# Sorting nexin-17 (SNX17) in Gallus gallus [A0A1D5NVF3]

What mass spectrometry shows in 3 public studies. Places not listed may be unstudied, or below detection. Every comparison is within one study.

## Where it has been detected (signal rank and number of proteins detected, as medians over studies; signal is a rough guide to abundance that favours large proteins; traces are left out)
• liver: #2800 of 5300 (1 study)
• brain: #3600 of 6300 (1 study)
• chondrogenic micromass culture: #3500 of 5900 (1 study)